**Ubiquitin-ribosomal protein eL40 fusion protein (UBA52) in Macaca mulatta**

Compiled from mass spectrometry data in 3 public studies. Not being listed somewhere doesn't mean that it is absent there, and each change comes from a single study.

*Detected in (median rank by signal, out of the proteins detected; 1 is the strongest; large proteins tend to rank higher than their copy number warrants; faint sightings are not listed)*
entorhinal cortex	rank 61 of 1300 (1 study)
dorsolateral prefrontal cortex	rank 64 of 1100 (1 study)
primary visual cortex	rank 70 of 1200 (1 study)
cerebrospinal fluid	rank 130 of 750 (1 study)
adrenal gland	rank 5000 of 7100 (1 study)